fuom – Fucose mutarotase in Danio rerio

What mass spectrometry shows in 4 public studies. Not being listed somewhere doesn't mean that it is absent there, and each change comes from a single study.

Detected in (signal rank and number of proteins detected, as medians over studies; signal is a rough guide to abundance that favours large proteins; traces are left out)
liver  rank 1200 of 5200 (1 study)
larval trunk  rank 3700 of 5700 (1 study)

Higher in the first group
brains of adult zebrafish; sacs mutant vs wild type: 25× (n=3)
zebrafish PAC2 embryonic cell line cultured cells; day 14 (stationary phase) vs day 8 (exponential phase): 2.4× (n=4)
zebrafish PAC2 embryonic cell line cultured cells; day 28 (late stationary phase) vs day 4 (early exponential phase): 2.4× (n=3)